TG 16:0_36:1

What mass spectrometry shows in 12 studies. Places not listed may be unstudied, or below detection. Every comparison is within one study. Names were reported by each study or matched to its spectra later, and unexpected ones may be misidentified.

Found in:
* blood plasma (Homo sapiens)	3 studies
* liver (Mus musculus)	2 studies
* blood serum (Homo sapiens)	1 study
* umbilical cord blood plasma (Homo sapiens)	1 study
* MCF-7 cells (Homo sapiens)	1 study
* T-47D cells (Homo sapiens)	1 study
* A549 cells (Homo sapiens)	1 study
* bone marrow-derived macrophages (Mus musculus)	1 study
* liver tumor (Mus musculus)	1 study
* white adipose tissue (Myotis lucifugus)	1 study

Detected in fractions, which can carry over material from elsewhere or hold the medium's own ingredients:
* SH-SY5Y cells, endolysosomes (Homo sapiens)	1 study

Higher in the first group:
* acetylated LDL preload vs untreated [bone marrow-derived macrophages from male C57BL/6J mice]: 6.3-fold (n=4)
* TLR2 ligand (48 h) vs untreated [bone marrow-derived macrophages from male C57BL/6J mice]: 2.4-fold (n=4)
* TLR3 ligand (48 h) vs untreated [bone marrow-derived macrophages from male C57BL/6J mice]: 17-fold (n=4)
* TLR4 ligand (48 h) vs untreated [bone marrow-derived macrophages from male C57BL/6J mice]: 39-fold (n=4); this study has 5 more such comparisons
* TLR3 ligand (24 h) vs untreated [bone marrow-derived macrophages differentiated in culture from C57BL/6J mice]: 1.7-fold (n=4)
* TLR4 ligand (24 h) vs untreated [bone marrow-derived macrophages differentiated in culture from C57BL/6J mice]: 2.3-fold (n=4)
* TLR2 ligand (48 h) vs untreated [bone marrow-derived macrophages differentiated in culture from C57BL/6J mice]: 3-fold (n=4)
* TLR3 ligand (48 h) vs untreated [bone marrow-derived macrophages differentiated in culture from C57BL/6J mice]: 9.1-fold (n=4); this study has 3 more such comparisons
* TLR2 ligand (48 h) vs untreated, wild type [bone marrow-derived macrophages from C57BL/6J mice]: 3.3-fold (n=4)
* TLR3 ligand (48 h) vs untreated, wild type [bone marrow-derived macrophages from C57BL/6J mice]: 6.8-fold (n=3)
* TLR4 ligand (48 h) vs untreated, wild type [bone marrow-derived macrophages from C57BL/6J mice]: 14-fold (n=4)
* TLR2 ligand (48 h) vs untreated, TRIF knockout [bone marrow-derived macrophages from C57BL/6J mice]: 2.8-fold (n=4); this study has 2 more such comparisons
* TLR2 ligand (48 h) vs untreated [bone marrow-derived macrophages from C57BL/6J mice]: 3.1-fold (n=4)
* TLR3 ligand (48 h) vs untreated [bone marrow-derived macrophages from C57BL/6J mice]: 18-fold (n=4)
* TLR4 ligand (48 h) vs untreated [bone marrow-derived macrophages from C57BL/6J mice]: 17-fold (n=4)
* TLR7 ligand (48 h) vs untreated [bone marrow-derived macrophages from C57BL/6J mice]: 12-fold (n=4); this study has 2 more such comparisons
* interferon-beta vs untreated [bone marrow-derived macrophages from C57BL/6J mice, wild-type]: 1.7-fold (n=4)
* TLR3 ligand vs untreated [bone marrow-derived macrophages from C57BL/6J mice, wild-type]: 5.7-fold (n=4)
* TLR4 ligand vs untreated [bone marrow-derived macrophages from C57BL/6J mice, wild-type]: 6.7-fold (n=4)
* TLR4 ligand plus interferon-gamma vs untreated [bone marrow-derived macrophages from C57BL/6J mice, wild-type]: 10-fold (n=4); this study has 3 more such comparisons
* high fat diet vs control diet, both PBS injected [liver of adult male C57BL/6N mice]: 10-fold (n=4)
* chronic 10% CCl4 vs olive oil control [liver of adult male mice]: 1.8-fold (n=6)
* giredestrant (2 days) vs DMSO [human MCF-7 breast cancer cells]: 1.6-fold (n=4)
* giredestrant (7 days) vs DMSO [human MCF-7 breast cancer cells]: 1.9-fold (n=4)
* giredestrant (1 nM, 7 days) vs DMSO [human MCF-7 breast cancer cells]: 2.1-fold (n=4)
* palbociclib (200 nM, 7 days) vs DMSO [human MCF-7 breast cancer cells]: 2.1-fold (n=4)
* giredestrant plus palbociclib (7 days) vs DMSO [human MCF-7 breast cancer cells]: 4.7-fold (n=4)

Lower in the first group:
* doxycycline vs no doxycycline, luciferase construct [human A549 lung cancer cells with doxycycline-inducible NRF2 shRNA and rescue construct]: 1.7-fold (n=4)
* giredestrant (1 nM, 7 days) vs DMSO [human T-47D breast cancer cells]: 1.6-fold (n=4)
* giredestrant plus palbociclib (7 days) vs DMSO [human T-47D breast cancer cells]: 2.3-fold (n=4)